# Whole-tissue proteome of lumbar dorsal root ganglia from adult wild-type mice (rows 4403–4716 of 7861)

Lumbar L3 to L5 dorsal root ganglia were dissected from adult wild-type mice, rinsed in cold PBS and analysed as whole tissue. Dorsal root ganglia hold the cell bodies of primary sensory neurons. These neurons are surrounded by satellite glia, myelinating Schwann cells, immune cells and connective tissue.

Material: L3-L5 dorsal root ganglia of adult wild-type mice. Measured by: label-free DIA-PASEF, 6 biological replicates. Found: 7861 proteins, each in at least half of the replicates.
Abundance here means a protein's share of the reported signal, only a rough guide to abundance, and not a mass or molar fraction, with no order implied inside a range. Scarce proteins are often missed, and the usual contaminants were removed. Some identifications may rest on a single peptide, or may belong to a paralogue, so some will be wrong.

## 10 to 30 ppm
- Abca7 [Q91V24]
- Abcb10 [Q9JI39]
- Abcd1 [P48410]
- Abhd2 [Q9QXM0]
- Abracl [Q4KML4]
- Acbd6 [Q9D061]
- Ache [P21836]
- Actr3b [Q641P0]
- Adgrl3 [Q80TS3]
- Adnp [Q9Z103]
- Aga [Q64191]
- Ahctf1 [Q8CJF7]
- Akap10 [O88845]
- Akap9 [Q70FJ1]
- Akt1s1 [Q9D1F4]
- Akt2 [Q60823]
- Alg9 [Q8VDI9]
- Ambp [Q07456]
- Ap1g2 [O88512]
- Ap3m2 [Q8R2R9]
- Arfgap1 [Q9EPJ9]
- Arhgap12 [Q8C0D4]
- Arhgap28 [Q8BN58]
- Arhgap42 [B2RQE8]
- Arhgap44 [Q5SSM3]
- Ate1 [Q9Z2A5]
- Atg16l1 [Q8C0J2]
- Atg2b [Q80XK6]
- Avl9 [Q80U56]
- Baiap2l1 [Q9DBJ3]
- Bche [Q03311]
- Bckdhb [Q6P3A8]
- Bckdk [O55028]
- Bmp2k [Q91Z96]
- Brcc3 [P46737]
- Btbd1 [P58544]
- Bud31 [Q6PGH1]
- C2cd2 [E9Q3C1]
- C2cd5 [Q7TPS5]
- C8g [Q8VCG4]
- Ca13 [Q9D6N1]
- Ca5b [Q9QZA0]
- Casp3 [P70677]
- Ccdc90b [Q8C3X2]
- Ccser2 [Q3UHI0]
- Cd109 [Q8R422]
- Cd38 [P56528]
- Cdk11b [P24788]
- Cemip2 [Q5FWI3]
- Cep97 [Q9CZ62]
- Cers4 [Q9D6J1]
- Chst12 [Q99LL3]
- Clcn7 [O70496]
- Cmc2 [Q8K199]
- Cnn2 [Q08093]
- Coa7 [Q921H9]
- Crabp2 [P22935]
- Ctbp2 [P56546]
- Ctdp1 [Q7TSG2]
- Ctsf [Q9R013]
- Ctss [O70370]
- Cyp2s1 [Q9DBX6]
- D3Ertd751e [Q8BGN2]
- Daam1/Daam2 [Q8BPM0]
- Daam2 [Q80U19]
- Dab2 [P98078]
- Dcaf1 [Q80TR8]
- Ddx18 [Q8K363]
- Ddx3y [Q62095]
- Ddx50 [Q99MJ9]
- Derl2 [Q8BNI4]
- Dglucy [Q8BH86]
- Dis3 [Q9CSH3]
- Dlg4 [Q62108]
- Dock3 [Q8CIQ7]
- Dok4 [Q99KE3]
- Dtx3 [Q80V91]
- Ebag9 [Q9D0V7]
- Ecm1 [Q61508]
- Ei24 [Q61070]
- Eif4e2 [Q8BMB3]
- Emc9 [Q9DB76]
- Enpp6 [Q8BGN3]
- Epb42 [P49222]
- Ephb2 [P54763]
- Ephb3 [P54754]
- Fa2h [Q5MPP0]
- Farp2 [Q91VS8]
- Fbn2 [Q61555]
- Fer [P70451]
- Fhip1b [Q3U2I3]
- Fhl2 [O70433]
- Fibp [Q9JI19]
- Fip1l1 [Q9D824]
- Fndc3a [Q8BX90]
- Frk [Q922K9]
- Frmd4a [Q8BIE6]
- Fto [Q8BGW1]
- Galnt14 [Q8BVG5]
- Gnpnat1 [Q9JK38]
- Gpr107 [Q8BUV8]
- Gpsm1 [Q6IR34]
- Gtf2b [P62915]
- Gtf3c5 [Q8R2T8]
- Gucy1b1 [O54865]
- Gusb [P12265]
- Hapln1 [Q9QUP5]
- Hcn2 [O88703]
- Hdac3 [O88895]
- Hdac4 [Q6NZM9]
- Hdhd5 [Q91WM2]
- Hebp1 [Q9R257]
- Hmgcl [P38060]
- Hmgn3 [Q9DCB1]
- Hs1bp3 [Q3TC93]
- Hsbp1 [Q9CQZ1]
- Hspa13 [Q8BM72]
- Ifitm2 [Q99J93]
- Ikbkg [O88522]
- Inpp5a [Q7TNC9]
- Ints6 [Q6PCM2]
- Ipo8 [Q7TMY7]
- Itga3 [Q62470]
- Itprid2 [Q922B9]
- Jam2 [Q9JI59]
- Jph4 [Q80WT0]
- Kcnd1 [Q03719]
- Khnyn [Q80U38]
- Kiaa0319l [Q8K135]
- Kif3c [O35066]
- Klhl22 [Q99JN2]
- Kmt2a [P55200]
- Lamtor3 [O88653]
- Lbp [Q61805]
- Ldhd [Q7TNG8]
- Lpgat1 [Q91YX5]
- Lrrc8c [Q8R502]
- Lsp1 [P19973]
- Ltbp1 [Q8CG19]
- Man2a2 [Q8BRK9]
- Man2b2 [O54782]
- Map3k4 [O08648]
- Mbd2 [Q9Z2E1]
- Mboat7 [Q8CHK3]
- Mcee [Q9D1I5]
- Miga2 [Q8BK03]
- Mink1 [Q9JM52]
- Mios [Q8VE19]
- Mocos [Q14CH1]
- Mov10 [P23249]
- Mpped1/Mpped2 [Q91ZG2]
- Mrpl10 [Q3TBW2]
- Mrpl17 [Q9D8P4]
- Mrpl30 [Q9D7N6]
- Mrpl49 [Q9CQ40]
- Mrps23 [Q8VE22]
- Mrto4 [Q9D0I8]
- Msh6 [P54276]
- Mtatp6 [P00848]
- Mthfsd [Q3URQ7]
- Mtres1 [Q9CQF4]
- Mtss2 [Q6P9S0]
- Mvb12b [Q6KAU4]
- Naa30 [Q8CES0]
- Nars2 [Q8BGV0]
- Nasp [Q99MD9]
- Nat10 [Q8K224]
- Ndufaf5 [A2APY7]
- Ndufaf7 [Q9CWG8]
- Nectin2 [P32507]
- Nfib [P97863]
- Nfic [P70255]
- Nkiras1 [Q8CEC5]
- Nkrf [Q8BY02]
- Nmt2 [O70311]
- Nol4l [Q6DIB4]
- Nptx2 [O70340]
- Ntmt1 [Q8R2U4]
- Nubpl [Q9CWD8]
- Nudcd2 [Q9CQ48]
- Nudt14 [Q9D142]
- Obscn [A2AAJ9]
- Osbpl2 [Q8BX94]
- Osgep [Q8BWU5]
- Otud4 [B2RRE7]
- Pank4 [Q80YV4]
- Paox [Q8C0L6]
- Parp3 [Q3ULW8]
- Pdcl3 [Q8BVF2]
- Pdk1 [Q8BFP9]
- Pdlim7 [Q3TJD7]
- Pex11a [Q9Z211]
- Pex3 [Q9QXY9]
- Pithd1 [Q8BWR2]
- Pitpnm1 [O35954]
- Pja2 [Q80U04]
- Pkp4 [Q68FH0]
- Plcxd3 [Q8BLJ3]
- Pltp [P55065]
- Poldip3 [Q8BG81]
- Polr1c [P52432]
- Porcn [Q9JJJ7]
- Ppcs [Q8VDG5]
- Ppip5k2 [Q6ZQB6]
- Ppox [P51175]
- Ppp3cb [P48453]
- Ppp4r1 [Q8K2V1]
- Prkcq [Q02111]
- Prmt8 [Q6PAK3]
- Prrt2 [E9PUL5]
- Psd3 [Q2PFD7]
- Psmg1 [Q9JK23]
- Pter [Q60866]
- Ptgis [O35074]
- Ptpmt1 [Q66GT5]
- Ptprg [Q05909]
- Pttg1ip [Q8R143]
- Pum2 [Q80U58]
- Pxdn [Q3UQ28]
- Qsox1 [Q8BND5]
- Qtrt1 [Q9JMA2]
- Rab12 [P35283]
- Rab22a [P35285]
- Rab39a [Q8BHD0]
- Rabep2 [Q91WG2]
- Rac3 [P60764]
- Ranbp10 [Q6VN19]
- Rasa2 [P58069]
- Rasal3 [Q8C2K5]
- Rassf5 [Q5EBH1]
- Rbm12b1/Rbm12b2 [Q80YR9]
- Rcsd1 [Q3UZA1]
- Renbp [P82343]
- Rint1 [Q8BZ36]
- Rnf7 [Q9WTZ1]
- Rpa3 [Q9CQ71]
- Rprd1a [Q8VDS4]
- Rskr [Q5SYL1]
- Rtf2 [Q99K95]
- S100a16 [Q9D708]
- Sash1 [P59808]
- Scyl2 [Q8CFE4]
- Selenom [Q8VHC3]
- Sema4b [Q62179]
- Sfrp5 [Q9WU66]
- Sh3pxd2a [O89032]
- Shroom2 [A2ALU4]
- Sil1 [Q9EPK6]
- Sipa1l1 [Q8C0T5]
- Skt [A2AQ25]
- Slc12a5 [Q91V14]
- Slc25a33/Slc25a36 [Q3TZX3]
- Slc25a35 [Q5SWT3]
- Slc25a46 [Q9CQS4]
- Slc39a10 [Q6P5F6]
- Slc47a1 [Q8K0H1]
- Slc6a13 [P31649]
- Smarcd2 [Q99JR8]
- Smg5 [Q6ZPY2]
- Sms [P97355]
- Snap29 [Q9ERB0]
- Snx14 [Q8BHY8]
- Snx15 [Q91WE1]
- Spata13 [Q5DU57]
- Sphk2 [Q9JIA7]
- Srp9 [P49962]
- St6galnac1 [Q9QZ39]
- Stambp [Q9CQ26]
- Strada [Q3UUJ4]
- Stx16 [Q8BVI5]
- Stx18 [Q8VDS8]
- Sumo3 [Q9Z172]
- Supt4h1a/Supt4h1b [P63271]
- Supv3l1 [Q80YD1]
- Surf6 [P70279]
- Tacc2 [Q9JJG0]
- Taok3 [Q8BYC6]
- Tasor [Q69ZR9]
- Tbc1d13 [Q8R3D1]
- Tcof1 [O08784]
- Tgfbr2 [Q62312]
- Thbs4 [Q9Z1T2]
- Tmem161a [Q8VCA6]
- Tmem168 [Q91VX9]
- Tmem192 [Q9CXT7]
- Tmem70 [Q921N7]
- Tpgs2 [Q66JT5]
- Trappc9 [Q3U0M1]
- Trim32 [Q8CH72]
- Trim9 [Q8C7M3]
- Triobp [Q99KW3]
- Trip12 [G5E870]
- Trrap [Q80YV3]
- Ubac1 [Q8VDI7]
- Ube2e2/Ube2e3 [Q91W82]
- Ube2h [P62257]
- Ube2ql1 [A0PJN4]
- Ubr5 [Q80TP3]
- Ugcg [O88693]
- Unc119b [Q8C4B4]
- Vangl1 [Q80Z96]
- Vnn1 [Q9Z0K8]
- Wasf1 [Q8R5H6]
- Wdr54 [Q9R0D8]
- Wdr59 [Q8C0M0]
- Wdr91 [Q7TMQ7]
- Wipi1 [Q8R3E3]
- Xrcc1 [Q60596]
- Yipf1 [Q91VU1]
- Zc3hav1 [Q3UPF5]
- Zfyve19 [Q9DAZ9]
- Zfyve27 [Q3TXX3]
- Znf428 [Q8C1M2]
- Zranb2 [Q9R020]